Drought versus ambient moisture in maize roots with autoclaved Andropogon virginicus inoculum (1 to 234 of 468)

Maize plants grown in soil given an autoclaved rhizosphere inoculum from Andropogon virginicus were held either at 40% of field capacity (drought) or 80% (ambient moisture). Whole roots were then compared by label-free proteomics. Because the inoculum was sterilized, this comparison shows the root response to water deficit without the live microbial community.

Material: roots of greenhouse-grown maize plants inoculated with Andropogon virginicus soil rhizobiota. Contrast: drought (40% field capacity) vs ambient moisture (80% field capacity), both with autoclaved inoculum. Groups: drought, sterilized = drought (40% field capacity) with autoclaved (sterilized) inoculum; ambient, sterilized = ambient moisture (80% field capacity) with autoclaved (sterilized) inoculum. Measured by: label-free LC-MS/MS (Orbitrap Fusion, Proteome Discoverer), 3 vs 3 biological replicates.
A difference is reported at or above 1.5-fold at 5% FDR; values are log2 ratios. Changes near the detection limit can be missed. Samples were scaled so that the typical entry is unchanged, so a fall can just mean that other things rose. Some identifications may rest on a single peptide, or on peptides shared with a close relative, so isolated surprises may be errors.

Of 5096 proteins tested, 248 were higher and 220 lower in “drought, sterilized” than in “ambient, sterilized”.

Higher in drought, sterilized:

| Id | Protein id | Name | Log2 ratio | Same direction in |
| --- | --- | --- | --- | --- |
| LOC100381289 | A0A1D6HJU2 | Uncharacterized protein | +5.4 | 3/3 |
| At3g03980 | A0A3L6E627 | submitted name: NADPH-dependent aldehyde reductase-like protein, chloroplastic | +5.0 | 3/3 |
| ZEAMMB73_Zm00001d013384 | A0A1D6GIN0 | submitted name: Plant/MUD21-2 protein | +4.2 | 3/3 |
| LOC100279096 | A0A1D6LDG1 | submitted name: Seed maturation protein | +4.1 | 3/3 |
| Zm00014a_032628 | A0A3L6GFX1 | Uncharacterized protein | +4.1 | 2/2 |
| GMPM1 | A0A3L6E5P8 | submitted name: Seed maturation protein | +3.7 | 3/3 |
| Zm00014a_013906 | A0A3L6DE80 | Uncharacterized protein | +3.7 | 3/3 |
| B6TN77 | B6TN77 | submitted name: Dehydrin COR410 | +3.5 | 3/3 |
| PER42_0 | A0A3L6G4A7 | Peroxidase | +3.2 | 3/3 |
| LOC542127 | C0HI30 | UDP-glucose 4-epimerase | +3.1 | 3/3 |
| LOC100286246 | B6TTP4 | submitted name: Stress-inducible membrane pore protein | +2.9 | 3/3 |
| LOC103626123 | A0A1D6GNF8 | Low-temperature-induced 65 kDa protein | +2.8 | 3/3 |
| ZEAMMB73_Zm00001d016128 | A0A1D6H5J2 | Seed biotin-containing protein SBP65 | +2.8 | 3/3 |
| A0A3L6E1J1 | A0A3L6E1J1 | Peroxidase | +2.7 | 3/3 |
| LOC103637608 | A0A1D6K7R1 | Carboxypeptidase | +2.7 | 3/3 |
| OsI_14861_9 | A0A3L6GDG2 | submitted name: Senescence-specific cysteine protease SAG39 | +2.6 | 3/3 |
| LOC100280949 | B6SQ48 | submitted name: Peripheral-type benzodiazepine receptor | +2.6 | 3/3 |
| A0A317YCZ5 | A0A317YCZ5 | H(+)/Pi cotransporter | +2.6 | 3/3 |
| Lea14A | B6UH99 | submitted name: Late embryogeneis abundant protein Lea14-A | +2.6 | 3/3 |
| ZEAMMB73_Zm00001d024414 | A0A1D6IZ49 | submitted name: Seed maturation protein | +2.5 | 3/3 |
| Zm00014a_009948 | A0A317YEU7 | Low-temperature-induced 65 kDa protein | +2.5 | 3/3 |
| AR3 | E9JVD4 | submitted name: Aldose reductase | +2.3 | 3/3 |
| LOC100279493 | B6SJ93 | submitted name: Plasma membrane associated protein | +2.3 | 3/3 |
| MGL3 | Q42376 | Late embryogenesis abundant protein, group 3 | +2.2 | 3/3 |
| Os08g0231400_1 | A0A3L6G5N6 | Germin-like protein | +2.2 | 3/3 |
| Zm00014a_026098 | A0A3L6FIN8 | Seed maturation protein PM41 | +2.2 | 3/3 |
| A0A317YDM2 | A0A317YDM2 | submitted name: Proline-rich protein DC2.15 | +2.2 | 3/3 |
| GSTU6_4 | A0A317Y8Q6 | submitted name: Putative glutathione S-transferase GSTU6 | +2.2 | 3/3 |
| phyB2 | Q6XFQ2 | Phytochrome | +2.2 | 3/3 |
| LOC100382038 | A0A1D6IBQ4 | submitted name: Small G protein family protein / RhoGAP family protein | +2.2 | 3/3 |
| PRMS_1 | A0A3L6DKP7 | submitted name: Pathogenesis-related protein PRMS | +2.1 | 3/3 |
| QRT3 | A0A3L6FPL0 | submitted name: Polygalacturonase QRT3 | +2.1 | 3/3 |
| ALDR_0 | A0A3L6EDT3 | submitted name: Aldose reductase | +2.1 | 3/3 |
| B6TK66 | B6TK66 | submitted name: Embryonic protein DC-8 | +2.1 | 3/3 |
| LOC100277374 | A0A1D6MY87 | DUF538 family protein | +2.1 | 3/3 |
| rab17 | A3KLI1 | submitted name: Dehydrin DHN1 | +2.0 | 3/3 |
| B6SNQ2 | B6SNQ2 | Glycosyltransferase | +2.0 | 3/3 |
| B6UH36 | B6UH36 | Uncharacterized protein | +2.0 | 3/3 |
| LOC100283794 | A0A1D6MXJ8 | submitted name: Jasmonate-induced protein | +2.0 | 3/3 |
| At4g34480_2 | A0A317YK47 | Glucan endo-1,3-beta-D-glucosidase | +1.9 | 3/3 |
| LOC100280779 | B6SLU3 | Aldehyde dehydrogenase | +1.9 | 3/3 |
| LOC103635265 | K7VSH0 | submitted name: Methylesterase 3 | +1.9 | 3/3 |
| ZEAMMB73_Zm00001d036608 | A0A1D6LPQ5 | submitted name: Glycosyl hydrolase family 31 protein | +1.8 | 3/3 |
| LOC100286049 | K7UZL9 | submitted name: Zinc finger C-x8-C-x5-C-x3-H type family protein | +1.8 | 3/3 |
| B6SLU8 | B6SLU8 | PEBP (Phosphatidylethanolamine-binding protein) family protein | +1.8 | 3/3 |
| Q9ZTS7 | Q9ZTS7 | Peroxidase | +1.8 | 3/3 |
| PYL8_1 | A0A3L6EJM0 | submitted name: Abscisic acid receptor PYL8 | +1.8 | 3/3 |
| LOC606463 | A0A096TAY4 | submitted name: Stachyose synthase | +1.7 | 3/3 |
| A0A317YCV6 | A0A317YCV6 | submitted name: Uncharacterized protein | +1.7 | 3/3 |
| ZEAMMB73_Zm00001d008827 | C0P4P0 | submitted name: Putative choline kinase 2 | +1.7 | 3/3 |
| LOC100274741 | B6SI10 | DUF7733 domain-containing protein | +1.7 | 3/3 |
| At3g28510 | A0A3L6FWT7 | submitted name: AAA-ATPase | +1.7 | 3/3 |
| rab28 | Q41850 | submitted name: Rab28 protein | +1.7 | 3/3 |
| LOC100278634 | B6UBM9 | Uncharacterized protein | +1.7 | 3/3 |
| LOC100277083 | B6TNU7 | submitted name: Cysteine-rich TM module stress tolerance protein | +1.6 | 3/3 |
| LOC100285899 | B4FYD8 | Peroxidase | +1.6 | 3/3 |
| B4FYP5 | B4FYP5 | Peptidase A1 domain-containing protein | +1.6 | 3/3 |
| SPS5 | A0A3L6F3V1 | UDP-glucose-fructose-phosphate glucosyltransferase | +1.6 | 3/3 |
| ZEAMMB73_Zm00001d053280 | K7U608 | Uncharacterized protein | +1.6 | 3/3 |
| LOC541850 | B6T033 | submitted name: Glutathione S-transferase GSTU6 | +1.5 | 3/3 |
| LOC103639113 | A0A1D6P9C2 | submitted name: Flavonoid 3'-monooxygenase | +1.5 | 3/3 |
| ZEAMMB73_Zm00001d009566 | A0A1D6FK96 | submitted name: Fasciclin-like arabinogalactan protein 6 | +1.5 | 3/3 |
| LOC103627703 | A0A1D6HJU1 | submitted name: GDSL esterase/lipase | +1.5 | 3/3 |
| LOC100274563 | B4G1Z0 | submitted name: Alpha-L-fucosidase 2 | +1.5 | 3/3 |
| LOC103627244 | A0A1D6HA45 | PMEI domain-containing protein | +1.5 | 3/3 |
| LOC100217168 | B4FLR0 | GrpE protein homolog | +1.5 | 2/2 |
| ZEAMMB73_Zm00001d041831 | C0HF01 | submitted name: DNA binding protein | +1.5 | 3/3 |
| LOC103631743 | A0A1D6JP57 | submitted name: Rab28 protein | +1.5 | 3/3 |
| LOC107548102 | D7NLB3 | Peroxidase | +1.5 | 3/3 |
| Zm00014a_028198 | A0A3L6DK87 | submitted name: 60S acidic ribosomal protein P2A | +1.5 | 3/3 |
| PER1_2 | A0A3L6DLS2 | Peroxidase | +1.5 | 3/3 |
| pr1 | Q2XX63 | submitted name: Pathogenesis-related protein 1 | +1.5 | 3/3 |
| ZEAMMB73_Zm00001d041657 | A0A1D6MXJ9 | submitted name: OSJNBa0024J22.14-like protein | +1.5 | 3/3 |
| B4FZI2 | B4FZI2 | ABC transporter domain-containing protein | +1.5 | 3/3 |
| B6TQL4 | B6TQL4 | Dirigent protein | +1.5 | 3/3 |
| P49174 | P49174 | Beta-fructofuranosidase, cell wall isozyme | +1.4 | 3/3 |
| A0A3L6EYI6 | A0A3L6EYI6 | submitted name: Early nodulin-like protein 2 | +1.4 | 3/3 |
| ZEAMMB73_Zm00001d029087 | A0A1D6K2E8 | Sucrose synthase | +1.4 | 3/3 |
| B6UI91 | B6UI91 | Pyruvate dehydrogenase E1 component subunit alpha | +1.4 | 3/3 |
| ZEAMMB73_Zm00001d008573 | K7UU06 | submitted name: Calmodulin protein 2, touch-induced | +1.4 | 3/3 |
| LOC100282808 | B4FR02 | submitted name: PITH domain-containing protein | +1.4 | 3/3 |
| ZEAMMB73_Zm00001d043912 | A0A1D6NG77 | submitted name: Adenine nucleotide alpha hydrolase-like superfamily protein | +1.4 | 3/3 |
| SCPL51_2 | A0A3L6EZ52 | Carboxypeptidase | +1.4 | 3/3 |
| Zm00014a_042663 | A0A317Y380 | Uncharacterized protein | +1.4 | 3/3 |
| LOC100192769 | B6T6R6 | submitted name: Pre-mRNA-splicing factor cwc15 | +1.4 | 3/3 |
| UCC1_8 | A0A3L6DVA4 | submitted name: Uclacyanin 1 | +1.4 | 3/3 |
| B6TXL9 | B6TXL9 | Pyruvate decarboxylase | +1.4 | 3/3 |
| C0PMM5 | C0PMM5 | Matrin-type domain-containing protein | +1.4 | 3/3 |
| FQR1_4 | A0A3L6EGX1 | NAD(P)H dehydrogenase (quinone) | +1.4 | 3/3 |
| B6TED9 | B6TED9 | submitted name: 14-3-3-like protein | +1.4 | 3/3 |
| ZEAMMB73_Zm00001d007945 | A0A1D6FAD3 | Urea amidohydrolase | +1.3 | 3/3 |
| ZEAMMB73_Zm00001d039458 | A0A1D6MHH7 | submitted name: Transducin family protein / WD-40 repeat family protein | +1.3 | 3/3 |
| A0A3L6G5K1 | A0A3L6G5K1 | submitted name: Putative NAD(P)H-dependent oxidoreductase 1 | +1.3 | 3/3 |
| LOC103634686 | K7VP08 | submitted name: FPF1 | +1.3 | 3/3 |
| ZEAMMB73_Zm00001d048857 | A0A1D6PQM4 | submitted name: SEC12-like protein 2 | +1.3 | 3/3 |
| LOC100280970 | B4F9X0 | Alpha-galactosidase | +1.3 | 3/3 |
| At2g24580_0 | A0A3L6FA46 | submitted name: Putative sarcosine oxidase | +1.3 | 3/3 |
| B6U2I9 | B6U2I9 | submitted name: Esterase PIR7B | +1.3 | 3/3 |
| LOC103630430 | A0A1D6M5N9 | Delta-1-pyrroline-5-carboxylate synthase | +1.3 | 3/3 |
| B6SRM5 | B6SRM5 | Uncharacterized protein | +1.3 | 3/3 |
| A0A317Y7X7 | A0A317Y7X7 | submitted name: Pathogenesis-related protein PRMS | +1.2 | 3/3 |
| me | O50015 | Malic enzyme | +1.2 | 3/3 |
| B4FWN7 | B4FWN7 | Lectin-like protein | +1.2 | 3/3 |
| LOC100283792 | B6TLX0 | submitted name: NADH-ubiquinone oxidoreductase 10.5 kDa subunit | +1.2 | 3/3 |
| ZEAMMB73_Zm00001d048690 | A0A1D6PNQ4 | Carboxypeptidase | +1.2 | 3/3 |
| LOC103653008 | K7UAX3 | Germin-like protein | +1.2 | 3/3 |

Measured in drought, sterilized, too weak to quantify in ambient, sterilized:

| Gene or accession | Accession | Protein | Replicates detected |
| --- | --- | --- | --- |
| gols3 | Q7XYY1 | Hexosyltransferase | 3/3 |
| A0A3L6FCM1 | A0A3L6FCM1 | submitted name: Uncharacterized protein | 3/3 |
| ZEAMMB73_Zm00001d027755 | A0A1D6JPD3 | EGF-like domain-containing protein | 3/3 |
| B6SR64 | B6SR64 | Uncharacterized protein | 3/3 |
| CAHC_3 | A0A3L6FN25 | Carbonic anhydrase | 3/3 |
| LOC100282070 | B6SIB6 | submitted name: BolA-like protein | 3/3 |
| CAHC_1 | A0A3L6FIL1 | Carbonic anhydrase | 3/3 |
| Zm00014a_015092 | A0A3L6D6G1 | submitted name: Putative 2-oxoglutarate-dependent dioxygenase | 3/3 |

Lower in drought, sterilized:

| Gene or accession | Protein id | Protein name | Log2 ratio | Same direction in |
| --- | --- | --- | --- | --- |
| GXM3 | A0A3L6G7P5 | submitted name: Glucuronoxylan 4-O-methyltransferase 3 | -4.5 | 2/2 |
| hsp18 | B7ZEQ0 | submitted name: Small heat-shock protein | -4.0 | 3/3 |
| HSP23.2_1 | A0A3L6G620 | submitted name: Heat shock protein | -3.4 | 3/3 |
| TL1_4 | A0A3L6EAF3 | submitted name: Thaumatin-like protein 1a | -3.3 | 3/3 |
| LOC103636214 | K7W0M3 | submitted name: DNAJ heat shock N-terminal domain-containing protein | -3.1 | 3/3 |
| LOC100279974 | B8A121 | submitted name: BURP domain protein RD22 | -3.0 | 3/3 |
| B6T6N6 | B6T6N6 | submitted name: 16.9 kDa class I heat shock protein 1 | -3.0 | 2/2 |
| LOC103643069 | A0A1D6FU89 | submitted name: Fasciclin-like arabinogalactan protein 11 | -3.0 | 3/3 |
| B4FYT9 | B4FYT9 | FAS1 domain-containing protein | -3.0 | 3/3 |
| B6T339 | B6T339 | submitted name: 17.5 kDa class II heat shock protein | -2.5 | 3/3 |
| ZCN12 | A8WES4 | submitted name: ZCN12 | -2.4 | 3/3 |
| LOC100383093 | C0PD01 | submitted name: Fasciclin-like arabinogalactan protein 10 | -2.3 | 3/3 |
| LOC100285821 | C4IYK3 | submitted name: Polyadenylate-binding protein RBP47B | -2.3 | 3/3 |
| LOC100282586 | A0A1D6MB54 | submitted name: Calmodulin binding protein isoform 1 | -2.2 | 3/3 |
| B8A0H1 | B8A0H1 | flavonoid 3'-monooxygenase | -2.1 | 3/3 |
| A0A317YCF4 | A0A317YCF4 | Tubulin alpha chain | -2.1 | 3/3 |
| LOC100383760 | C0PIV3 | Uncharacterized protein | -2.1 | 3/3 |
| FLA11_1 | A0A3L6FD60 | submitted name: Fasciclin-like arabinogalactan protein 11 | -2.1 | 3/3 |
| LOC100196928 | C0P4Q3 | submitted name: Heat shock protein 90 kDa | -2.1 | 3/3 |
| LOC100191250 | B4F850 | submitted name: Phosphoglycerate mutase-like protein | -2.1 | 2/2 |
| A0A3L6FSJ6 | A0A3L6FSJ6 | submitted name: N-terminal acetyltransferase A complex catalytic subunit NAA10 | -2.1 | 3/3 |
| LOC100284772 | C0P8J4 | submitted name: 22.0 kDa heat shock protein | -2.1 | 3/3 |
| LOC100191930 | A0A1D6Q855 | submitted name: Tetratricopeptide repeat (TPR)-like superfamily protein | -2.1 | 3/3 |
| NPF5.6_1 | A0A317Y747 | submitted name: Protein NRT1/ PTR FAMILY 5.6 | -2.0 | 2/2 |
| Q9ZTS8 | Q9ZTS8 | Peroxidase | -2.0 | 3/3 |
| C0PIY8 | C0PIY8 | Pectin lyase-like superfamily protein | -2.0 | 3/3 |
| CTL1 | A0A3L6E1W8 | Chitinase | -2.0 | 2/2 |
| LOC100193840 | B4FGH2 | submitted name: Protein IRX15-LIKE | -1.9 | 3/3 |
| LOC100216977 | B4FKS6 | Vacuolar protein sorting-associated protein | -1.9 | 3/3 |
| B6SS72 | B6SS72 | submitted name: Cytochrome P450 CYP71C1v2 | -1.9 | 3/3 |
| HSP16.9A_3 | A0A3L6D661 | submitted name: Class I heat shock protein 1 | -1.9 | 3/3 |
| LOC118476746 | A0A1D6NDJ1 | submitted name: ABC transporter B family member 15 | -1.9 | 3/3 |
| ICR4_0 | A0A3L6DUX6 | submitted name: Interactor of constitutive active ROPs 4 | -1.9 | 3/3 |
| ZRP4_10 | A0A3L6E9Q0 | submitted name: O-methyltransferase ZRP4 | -1.9 | 3/3 |
| ZEAMMB73_Zm00001d033633 | B4FM88 | submitted name: Haloacid dehalogenase-like hydrolase (HAD) superfamily protein | -1.9 | 2/2 |
| HSP23.6 | A0A3L6EJI2 | submitted name: Heat shock protein, mitochondrial | -1.9 | 3/3 |
| gst7 | Q9ZP60 | submitted name: GST7 protein | -1.9 | 3/3 |
| GAE6_2 | A0A3L6E3Y3 | submitted name: UDP-glucuronate 4-epimerase 6 | -1.8 | 2/2 |
| Q41759 | Q41759 | BURP domain-containing protein | -1.8 | 3/3 |
| FLA6_1 | A0A3L6EA10 | submitted name: Fasciclin-like arabinogalactan protein 6 | -1.8 | 3/3 |
| ZEAMMB73_Zm00001d025099 | A0A1D6J4Q0 | submitted name: FPF1-like protein 1 | -1.8 | 3/3 |
| A0A3L6G308 | A0A3L6G308 | Histone H2A | -1.8 | 3/3 |
| LOC100284811 | A0A3L6E2M6 | submitted name: Putative inactive purple acid phosphatase 29 | -1.8 | 3/3 |
| A0A3L6EMP2 | A0A3L6EMP2 | Endoglucanase | -1.8 | 3/3 |
| LOC100286052 | K7U8T8 | submitted name: TBC1 domain family member 22A | -1.7 | 3/3 |
| A0A3L6EAK4 | A0A3L6EAK4 | submitted name: Protein CELLULOSE SYNTHASE INTERACTIVE 1 | -1.7 | 3/3 |
| B4FZP8 | B4FZP8 | (+)-neomenthol dehydrogenase | -1.7 | 3/3 |
| ZEAMMB73_Zm00001d028093 | A0A1D6JRX7 | Calcium-transporting ATPase | -1.7 | 3/3 |
| ZEAMMB73_Zm00001d044845 | A0A1D6NRU7 | submitted name: Binding | -1.7 | 3/3 |
| A0A317Y3F1 | A0A317Y3F1 | submitted name: Filament-like plant protein 4 | -1.7 | 2/2 |
| LOC100280576 | B6SIX0 | submitted name: 16.9 kDa class I heat shock protein 1 | -1.7 | 3/3 |
| FLA9 | A0A3L6DTV2 | submitted name: Fasciclin-like arabinogalactan protein 9 | -1.7 | 3/3 |
| CESA4_0 | A0A3L6FFF7 | submitted name: Cellulose synthase A catalytic subunit 4 | -1.6 | 3/3 |
| LOC100191844 | B4FAD7 | Transmembrane 9 superfamily member | -1.6 | 3/3 |
| LOC103655222 | K7US55 | submitted name: Glycerol-3-phosphate acyltransferase 1 | -1.6 | 3/3 |
| C4JAI0 | C4JAI0 | Reticulon-like protein | -1.6 | 2/2 |
| LOC100283365 | B4G029 | submitted name: HXXXD-type acyl-transferase family protein | -1.6 | 3/3 |
| ZEAMMB73_Zm00001d003016 | A0A1D6E5Y9 | Phenylalanine ammonia-lyase | -1.6 | 3/3 |
| MDAR5 | A0A3L6GCH7 | submitted name: Monodehydroascorbate reductase 5, mitochondrial | -1.6 | 2/2 |
| LOC100279256 | B7ZX74 | Endoglucanase | -1.6 | 3/3 |
| ZEAMMB73_Zm00001d025940 | A0A1D6JB02 | Uncharacterized protein | -1.5 | 3/3 |
| GIF2 | A5HEH5 | submitted name: GIF2 | -1.5 | 3/3 |
| ZEAMMB73_Zm00001d051161 | A0A1D6Q5B1 | Phenylalanine ammonia-lyase | -1.5 | 3/3 |
| C0PMS6 | C0PMS6 | DUF4057 domain-containing protein | -1.5 | 3/3 |
| At1g35710_2 | A0A317Y5L6 | submitted name: Putative leucine-rich repeat receptor-like protein kinase | -1.4 | 3/3 |
| LOC100273059 | B4FSK3 | submitted name: Esterase | -1.4 | 3/3 |
| ZEAMMB73_Zm00001d012007 | A0A1D6G5T2 | submitted name: CBS domain-containing protein CBSCBSPB1 | -1.4 | 3/3 |
| C0PNS2 | C0PNS2 | Lipase_GDSL domain-containing protein | -1.4 | 2/2 |
| A0A3L6F6J8 | A0A3L6F6J8 | Hexosyltransferase | -1.4 | 3/3 |
| STY17_0 | A0A3L6EPL9 | submitted name: Serine/threonine-protein kinase STY17 | -1.4 | 3/3 |
| PAP13_0 | A0A3L6FRZ5 | submitted name: Putative plastid-lipid-associated protein 13, chloroplastic | -1.3 | 3/3 |
| PIP2-6 | Q9ATM5 | Aquaporin PIP2-6 | -1.3 | 3/3 |
| B6TWQ9 | B6TWQ9 | submitted name: Acyl-desaturase | -1.2 | 3/3 |
| LOC103640660 | A0A1D6IQZ9 | Calcium-transporting ATPase | -1.2 | 3/3 |
| TUBB5 | Q43697 | Tubulin beta-5 chain | -1.2 | 3/3 |
| GDCSP | A0A3L6GCX5 | Glycine cleavage system P protein | -1.2 | 3/3 |
| A0A3L6EDB5 | A0A3L6EDB5 | submitted name: ATP-dependent zinc metalloprotease FTSH 1, chloroplastic | -1.2 | 3/3 |
| ZEAMMB73_Zm00001d011471 | K7V039 | ADP,ATP carrier protein | -1.2 | 3/3 |
| B6TS38 | B6TS38 | Ribose-5-phosphate isomerase | -1.2 | 3/3 |
| LOC100279417 | B7ZY15 | WAT1-related protein | -1.2 | 3/3 |
| LOC100194270 | K7V8M7 | submitted name: ABC transporter B family member 21 | -1.2 | 2/2 |
| LOC100194360 | B4FIE9 | S-adenosylmethionine synthase | -1.2 | 3/3 |
| LOC100193997 | B4FH20 | DUF4057 domain-containing protein | -1.2 | 3/3 |
| LOC100191430 | B4F8S9 | FAS1 domain-containing protein | -1.2 | 3/3 |
| LOC100282551 | B4FRH7 | submitted name: UDP-N-acetylglucosamine diphosphorylase 2 | -1.1 | 3/3 |
| LOC100382364 | C0PFZ6 | submitted name: 1-aminocyclopropane-1-carboxylate oxidase2 | -1.1 | 3/3 |
| CYP84A1_0 | A0A317YBN1 | submitted name: Cytochrome P450 84A1 | -1.1 | 3/3 |
| ZEAMMB73_Zm00001d027514 | A0A1D6JMS0 | submitted name: Ubiquitin domain-containing protein DSK2b | -1.1 | 3/3 |
| B6TVC6 | B6TVC6 | submitted name: Isoflavone reductase IRL | -1.1 | 3/3 |
| CK1 | C3UZ61 | submitted name: CDPK protein | -1.1 | 3/3 |
| A0A3L6FPC1 | A0A3L6FPC1 | submitted name: Class II heat shock protein | -1.1 | 3/3 |
| Uqcc1 | A0A3L6DYC3 | submitted name: Ubiquinol-cytochrome-c reductase complex assembly factor 1 | -1.1 | 3/3 |
| LOC103638108 | K7W6W9 | GDP-mannose 4,6-dehydratase | -1.1 | 2/2 |
| B8A0D9 | B8A0D9 | Methyltransferase | -1.1 | 3/3 |
| ZEAMMB73_Zm00001d004154 | A0A1D6EE88 | submitted name: Cleavage and polyadenylation specificity factor subunit 1 | -1.1 | 3/3 |
| B6TFD9 | B6TFD9 | submitted name: 50S ribosomal protein L3-2 | -1.1 | 3/3 |
| LOC103626198 | A0A1D6GQ39 | Peroxidase | -1.1 | 3/3 |
| ZRP4_3 | A0A3L6EX04 | submitted name: O-methyltransferase ZRP4 | -1.1 | 3/3 |
| B6U4D6 | B6U4D6 | Phenylalanine ammonia-lyase | -1.1 | 3/3 |
| LOC100281706 | B7ZXR4 | submitted name: Heat shock 70 kDa protein 8 | -1.1 | 3/3 |
| Zm00014a_011016 | A0A3L6F6J3 | submitted name: Phosphoinositide phosphatase SAC7 | -1.1 | 3/3 |
| B4FSH2 | B4FSH2 | Glycosyltransferase | -1.1 | 3/3 |
| ZEAMMB73_Zm00001d003495 | A0A1D6E9H5 | Uncharacterized protein | -1.0 | 3/3 |
| B7ZZ40 | B7ZZ40 | Tubulin beta chain | -1.0 | 3/3 |
| Zm00014a_016776 | A0A3L6F9Y7 | submitted name: Putative LRR receptor-like serine/threonine-protein kinase | -1.0 | 3/3 |
| LOC100285339 | A0A1D6JKW7 | submitted name: Remorin | -1.0 | 3/3 |

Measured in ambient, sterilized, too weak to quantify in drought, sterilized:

| Id | Protein id | Protein name | Replicates detected |
| --- | --- | --- | --- |
| Zm00014a_011446 | A0A317Y1A2 | 7,8-dihydroneopterin aldolase | 3/3 |
| B6U145 | B6U145 | submitted name: Nucleoside transporter | 3/3 |
| ABCC2_1 | A0A3L6FSD6 | submitted name: ABC transporter C family member 2 | 3/3 |
| ZEAMMB73_Zm00001d032776 | A0A1D6KTX9 | submitted name: Cellulose synthase10 | 3/3 |
| Zm00014a_002032 | A0A3L6GBU0 | RAB6-interacting golgin | 3/3 |
| LOC100272696 | B4FPZ7 | GrpE protein homolog | 3/3 |
| LOC100193849 | B4FGI3 | submitted name: Mitochondrial import inner membrane translocase subunit TIM22-2 | 3/3 |
| B6SHI6 | B6SHI6 | Riboflavin kinase | 3/3 |
| ZEAMMB73_Zm00001d017271 | A0A1D6HDK2 | Adenosine kinase | 3/3 |
| SCAMP3_1 | A0A3L6DJ15 | Secretory carrier-associated membrane protein | 3/3 |
| B6SNR2 | B6SNR2 | Uncharacterized protein | 3/3 |
| HD3A_2 | A0A3L6DUZ2 | submitted name: Protein HEADING DATE 3A | 3/3 |
| LOC100383105 | C0PD31 | submitted name: 17.6 kDa class II heat shock protein | 3/3 |
| ERF1-3_0 | A0A3L6DWR0 | submitted name: Eukaryotic peptide chain release factor subunit 1-3 | 3/3 |

Drought raised dehydrins (COR410), late embryogenesis abundant proteins, seed maturation proteins and low-temperature-induced 65 kDa proteins, which are classic markers of dehydration. Galactinol synthase was detected only under drought. Several small heat shock proteins and fasciclin-like arabinogalactan proteins were lower under drought.